Mus musculus Etf1, Eukaryotic peptide chain release factor subunit 1 [Q8BWY3] (entries 1 to 229 of 458)

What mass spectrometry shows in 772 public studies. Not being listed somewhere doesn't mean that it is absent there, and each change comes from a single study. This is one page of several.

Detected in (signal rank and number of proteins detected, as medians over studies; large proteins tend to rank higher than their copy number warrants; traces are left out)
- B16-F10 cells	rank 240 of 7400 (1 study)
- mini-oocytes	rank 240 of 6000 (1 study)
- pluripotent stem cells	rank 290 of 7000 (1 study)
- B16 cells	rank 280 of 5600 (1 study)
- LLC cells	rank 280 of 5500 (1 study)
- hippocampal CA pyramidal cell layer	rank 240 of 3800 (1 study)
- pancreas	rank 290 of 4800 (4 studies, 220 to 380)
- blood progenitor cells	rank 400 of 8300 (1 study)
- IMG microglial cells	rank 390 of 7700 (2 studies, 300 to 480)
- dentate gyrus granule cell layer	rank 290 of 3700 (1 study)
- embryo head	rank 410 of 7400 (1 study)
- embryonic stem cells	rank 330 of 4900 (26 studies, middle half 270 to 520)
- ML-1 cells	rank 400 of 7000 (1 study)
- reticulocytes	rank 220 of 2000 (1 study)
- lung fibroblasts	rank 450 of 7100 (1 study)
- tenocytes	rank 430 of 6200 (1 study)
- BMA3.1A7 cells	rank 410 of 5500 (1 study)
- activated splenocytes	rank 420 of 5000 (1 study)
- cytotoxic T cells	rank 480 of 6600 (5 studies, 420 to 650)
- RAW264.7 cells (Mus musculus with Streptococcus suis)	rank 320 of 2800 (1 study)
- head	rank 460 of 5800 (1 study)
- CLU177 cells	rank 390 of 4100 (1 study)
- somites	rank 530 of 7500 (1 study)
- activated B cells	rank 540 of 7800 (2 studies, 420 to 660)
- anterior presomitic mesoderm	rank 540 of 7500 (1 study)
- lymph node T cells	rank 530 of 7000 (1 study)
- gastruloids	rank 450 of 5000 (1 study)
- T-cell blasts	rank 410 of 4100 (1 study)
- cancer-associated fibroblasts	rank 480 of 5500 (1 study)
- lens fiber cells	rank 320 of 2300 (1 study)
- submandibular gland	rank 420 of 3900 (1 study)
- posterior presomitic mesoderm	rank 580 of 7400 (1 study)
- CD8+ T cells	rank 570 of 6500 (15 studies, middle half 420 to 740)
- Th2 cells	rank 600 of 7200 (2 studies, 490 to 710)
- iKras PDAC cells	rank 510 of 5100 (1 study)
- CGR8 cells	rank 560 of 6000 (1 study)
- MutuDC cells	rank 580 of 6400 (1 study)
- thymus	rank 650 of 7800 (3 studies, 500 to 690)
- lens	rank 420 of 3100 (2 studies, 290 to 550)
- retinal progenitor cells	rank 520 of 4700 (1 study)
- spinal cord macrophages	rank 700 of 8400 (1 study)
- spinal cord stem cell cultures	rank 550 of 4900 (1 study)
- diaphragm	rank 620 of 6100 (1 study)
- Pfa1 cells	rank 500 of 4100 (1 study)
- MPC3 cells	rank 400 of 2500 (1 study)
- C2C12 cells	rank 620 of 6100 (2 studies, 590 to 640)
- preosteoclasts	rank 590 of 5600 (1 study)
- KPK cells	rank 480 of 3700 (1 study)
- embryo	rank 590 of 5400 (2 studies, 420 to 760)
- spinal cord neural stem cells	rank 590 of 5400 (1 study)
- Hoxb8-FL cells	rank 410 of 2600 (1 study)
- embryonic fibroblasts	rank 560 of 4800 (26 studies, middle half 470 to 690)
- BV-2 cells	rank 630 of 6000 (5 studies, 490 to 960)
- peripheral nerve	rank 450 of 2900 (1 study)
- LM3 cells	rank 650 of 5800 (1 study)
- natural killer cells	rank 580 of 4600 (2 studies, 530 to 630)
- late 2-cell embryo	rank 630 of 5200 (2 studies, 500 to 760)
- Pfa1 embryonic fibroblasts	rank 380 of 1900 (1 study)
- lineage-negative bone marrow cells	rank 560 of 4000 (1 study)
- bEnd.3 cells	rank 650 of 5300 (2 studies, 570 to 730)
- testis	rank 660 of 5500 (8 studies, middle half 620 to 730)
- AML cells	rank 670 of 5600 (1 study)
- skin fibroblasts	rank 670 of 5400 (1 study)
- peritoneal macrophages	rank 750 of 6800 (1 study)
- pancreatic cancer organoids	rank 650 of 5100 (1 study)
- bone marrow pro/pre-B cells	rank 590 of 4200 (1 study)
- MEF cells	rank 660 of 5100 (1 study)
- CT26 cells	rank 420 of 2100 (1 study)
- fibroblasts	rank 750 of 6400 (2 studies, 720 to 790)
- spermatocytes	rank 790 of 7000 (1 study)
- activated T cells	rank 460 of 2300 (1 study)
- late 1-cell embryo	rank 690 of 5200 (2 studies, 500 to 890)
- hepatoma cells	rank 890 of 8600 (1 study)
- mast cells	rank 780 of 6600 (1 study)
- spermatogonia	rank 740 of 5900 (2 studies, 660 to 830)
- Hoxb8-derived macrophages	rank 690 of 5100 (2 studies, 540 to 850)
- blastocyst	rank 620 of 4200 (5 studies, 300 to 760)
- epididymal white adipose tissue	rank 720 of 5500 (4 studies, 550 to 1500)
- neocortex	rank 700 of 5100 (1 study)
- tail tendon	rank 480 of 2300 (1 study)
- lung neutrophils	rank 630 of 4000 (2 studies, 610 to 640)
- leukemia stem cells	rank 780 of 6100 (2 studies, 770 to 780)
- preCFU-E bone marrow progenitors	rank 660 of 4400 (1 study)
- Paneth cells	rank 680 of 4600 (1 study)
- podocytes	rank 740 of 5500 (2 studies, 350 to 1100)
- J774A.1 cells	rank 780 of 5900 (1 study)
- neuroblastoma tumor	rank 910 of 8200 (2 studies, 590 to 1200)
- CD4+ T cells	rank 820 of 6600 (8 studies, middle half 750 to 1100)
- cortical neurons (Mus musculus with West Nile virus)	rank 700 of 4800 (1 study)
- cultured microglia	rank 850 of 7000 (1 study)
- immortalized macrophages	rank 590 of 3400 (2 studies, 410 to 780)
- paw skin	rank 840 of 6900 (2 studies, 770 to 920)
- neural progenitor cells	rank 490 of 2400 (3 studies, 320 to 550)
- muscle satellite cells	rank 520 of 2700 (1 study)
- ovary	rank 850 of 6900 (2 studies, 580 to 1100)
- Paneth cells (Mus musculus with Salmonella enterica)	rank 700 of 4600 (1 study)
- mammary tumor cells	rank 550 of 2800 (2 studies, 430 to 660)
- granulosa cells	rank 590 of 3200 (1 study)
- hematopoietic progenitor cells	rank 850 of 6600 (1 study)
- intestinal epithelial cells	rank 900 of 7300 (1 study)
- RAW264.7 cells	rank 660 of 3800 (6 studies, 390 to 780)
- Ba/F3 cells	rank 750 of 4900 (3 studies, 320 to 790)
- full-grown oocytes	rank 610 of 3200 (2 studies, 360 to 850)
- glomeruli	rank 1100 of 9700 (1 study)
- bone marrow neutrophils	rank 660 of 3700 (4 studies, 300 to 1000)
- B cells	rank 840 of 6000 (3 studies, 540 to 1300)
- AML12 cells	rank 700 of 4100 (3 studies, 400 to 740)
- spleen	rank 870 of 6300 (12 studies, middle half 660 to 1200)
- fetal liver HSPCs	rank 690 of 3800 (1 study)
- small cell lung cancer cells	rank 850 of 5700 (1 study)
- gastric epithelial cells	rank 740 of 4400 (1 study)
- TtT/GF cells	rank 500 of 2000 (1 study)
- primary myoblasts	rank 800 of 5000 (2 studies, 550 to 1100)
- N9 microglia	rank 900 of 6300 (1 study)
- MII oocytes	rank 820 of 5200 (3 studies, 500 to 1100)
- hippocampal neurons	rank 970 of 7300 (2 studies, 720 to 1200)
- inhibitory forebrain neurons	rank 700 of 3800 (1 study)
- pericytes	rank 810 of 5000 (1 study)
- muscle stem cells	rank 880 of 5900 (2 studies, 360 to 1400)
- left atrium	rank 840 of 5300 (2 studies, 760 to 920)
- proximal colon	rank 900 of 5900 (1 study)
- distal colon	rank 900 of 6000 (1 study)
- ileum	rank 720 of 3800 (2 studies, 620 to 830)
- nucleus pulposus	rank 770 of 4300 (1 study)
- kidney medullary cells	rank 760 of 4200 (1 study)
- hepatocytes	rank 740 of 3900 (5 studies, 430 to 2700)
- lymph node fibroblastic reticular cells	rank 620 of 2800 (1 study)
- NCU10K cells	rank 710 of 3600 (1 study)
- embryonic cerebral cortex	rank 930 of 6200 (2 studies)
- macrophages	rank 880 of 5500 (2 studies, 860 to 900)
- C2C12 myotubes	rank 730 of 3700 (4 studies, 450 to 1700)
- right atrium	rank 880 of 5500 (2 studies, 740 to 1000)
- lung adenocarcinoma cells	rank 890 of 5500 (1 study)
- KP-1 cells	rank 720 of 3600 (1 study)
- bone marrow	rank 810 of 4400 (4 studies, 600 to 1400)
- spleen B cells	rank 930 of 5900 (2 studies, 830 to 1000)
- kidney glomerulus	rank 1100 of 8800 (1 study)
- Hepa 1-6 cells	rank 960 of 6100 (2 studies, 670 to 1300)
- lacrimal gland	rank 480 of 1500 (1 study)
- neural stem cells	rank 740 of 3600 (4 studies, 470 to 1100)
- NIH-3T3 cells	rank 840 of 4600 (8 studies, middle half 760 to 1200)
- peritoneal exudate cells	rank 870 of 4700 (1 study)
- peritoneal mast cells	rank 870 of 4700 (1 study)
- MIN6 cells	rank 960 of 5600 (2 studies, 780 to 1100)
- cecal submucosal edema	rank 580 of 2100 (1 study)
- colon epithelial cells	rank 880 of 4700 (5 studies, 410 to 1500)
- Neuro-2a cells	rank 930 of 5200 (4 studies, 430 to 1200)
- germinal vesicle oocytes	rank 800 of 3800 (2 studies, 590 to 1000)
- intestinal organoids	rank 880 of 4600 (3 studies, 740 to 1200)
- LSK hematopoietic stem and progenitor cells	rank 510 of 1500 (1 study)
- activated CD4+ T cells	rank 900 of 4600 (2 studies, 850 to 950)
- pre-B cells	rank 720 of 3000 (2 studies, 580 to 870)
- preMegE bone marrow progenitors	rank 860 of 4200 (1 study)
- 3T3-L1 adipocytes	rank 720 of 3000 (1 study)
- gonadal white adipocytes	rank 1200 of 7600 (1 study)
- oocytes	rank 800 of 3600 (4 studies, 550 to 1200)
- morula	rank 660 of 2400 (4 studies, 510 to 910)
- mIMCD-3 cells	rank 950 of 5100 (2 studies, 810 to 1100)
- jejunum	rank 910 of 4500 (4 studies, 590 to 1700)
- type II pneumocytes	rank 540 of 1600 (1 study)
- ear dermis	rank 600 of 2000 (1 study)
- splenic red pulp macrophages	rank 1100 of 6400 (1 study)
- pancreatic epithelial cells	rank 1000 of 5400 (1 study)
- cardiomyocytes	rank 850 of 3900 (2 studies, 810 to 890)
- cardiac outflow tract	rank 1100 of 6200 (1 study)
- calvarial osteoblasts	rank 950 of 4800 (1 study)
- saliva	rank 720 of 2700 (1 study)
- immortalized bone marrow-derived macrophages	rank 910 of 4300 (4 studies, 550 to 1400)
- back skin dermis	rank 600 of 1900 (1 study)
- hepatocellular carcinoma tumor	rank 460 of 1100 (1 study)
- γδT17 cells	rank 1100 of 6100 (1 study)
- round spermatids	rank 1100 of 6100 (2 studies, 1100 to 1200)
- naive CD4+ T cells	rank 840 of 3500 (4 studies, 740 to 1100)
- thoracic aorta	rank 1300 of 7900 (1 study)
- midbrain	rank 1000 of 5100 (1 study)
- aorta	rank 950 of 4400 (3 studies, 650 to 2200)
- tibialis anterior muscle	rank 790 of 3000 (1 study)
- forebrain	rank 1300 of 7600 (1 study)
- adipose tissue	rank 1200 of 6500 (1 study)
- sublingual gland	rank 910 of 3900 (1 study)
- NSC-34 cells	rank 1200 of 6300 (1 study)
- pancreatic islets	rank 1100 of 5900 (5 studies, 630 to 1700)
- Hoxb8 progenitor cells	rank 1000 of 4800 (1 study)
- right ventricle	rank 1000 of 4900 (3 studies, 860 to 1500)
- cortical thymic epithelial cells	rank 800 of 2900 (1 study)
- muscle	rank 880 of 3500 (2 studies, 720 to 1000)
- microglia	rank 1100 of 5600 (10 studies, middle half 870 to 1400)
- alveolar macrophages	rank 960 of 4000 (1 study)
- 8-cell embryo	rank 660 of 1900 (4 studies, 560 to 780)
- stomach	rank 1300 of 7700 (3 studies, 810 to 1400)
- Th17 cells	rank 1000 of 4600 (2 studies, 430 to 1600)
- colon	rank 890 of 3300 (12 studies, middle half 810 to 1000)
- marginal zone B cells	rank 1100 of 4900 (1 study)
- splenic marginal zone B cells	rank 1100 of 4900 (1 study)
- skin	rank 800 of 2600 (4 studies, 680 to 880)
- naive CD8+ T cells	rank 1100 of 4700 (2 studies, 600 to 1600)
- T cells	rank 1100 of 5100 (4 studies, 470 to 1700)
- bone marrow-derived macrophages	rank 940 of 3600 (13 studies, middle half 790 to 1000)
- E0771 cells	rank 1200 of 6000 (1 study)
- GT1-7 cells	rank 980 of 3700 (1 study)
- liver	rank 1100 of 4800 (88 studies, middle half 910 to 1400)
- bone marrow inflammatory monocytes	rank 1300 of 6700 (1 study)
- small intestine epithelium	rank 1100 of 4200 (2 studies, 810 to 1400)
- blood myeloid cells	rank 1300 of 6000 (1 study)
- hypothalamus	rank 1300 of 6200 (6 studies, 1100 to 2600)
- cortical neurons	rank 1200 of 5200 (8 studies, middle half 1100 to 1300)
- pancreatic cancer cells	rank 1400 of 7100 (1 study)
- lung tumor-derived cells	rank 710 of 1800 (1 study)
- blood basophils	rank 1000 of 3700 (1 study)
- liver sinusoidal endothelial cells	rank 1400 of 6500 (1 study)
- forebrain excitatory neurons	rank 1200 of 4700 (1 study)
- colon epithelium (Mus musculus with Citrobacter rodentium)	rank 1400 of 6300 (1 study)
- cortical astrocytes	rank 1400 of 6500 (1 study)
- lung tumor	rank 1200 of 5000 (2 studies, 830 to 1600)
- 4-cell embryo	rank 720 of 1700 (4 studies, 590 to 830)
- olfactory bulb	rank 1200 of 4800 (2 studies, 1100 to 1300)
- lung	rank 1300 of 5400 (20 studies, middle half 1100 to 1500)
- RIL-175 cells	rank 770 of 1900 (1 study)
- thalamus	rank 1700 of 8800 (1 study)
- kidney	rank 1300 of 5100 (25 studies, middle half 1000 to 1500)
- reprogrammed hepatocytes	rank 1100 of 3800 (1 study)
- cortico-hippocampal neurons	rank 1100 of 3800 (1 study)
- dorsal root ganglion	rank 1600 of 7900 (3 studies, 550 to 1800)
- left ventricle	rank 1200 of 4800 (5 studies, 830 to 1500)
- colon (Mus musculus with Citrobacter rodentium)	rank 1200 of 4700 (1 study)
- spleen T cells	rank 1000 of 3300 (1 study)
- cortical cultures (Mus musculus with Human alphaherpesvirus 1)	rank 1200 of 4100 (1 study)
- osteoclasts	rank 1100 of 3400 (1 study)
- bone marrow monocytes	rank 1200 of 4100 (1 study)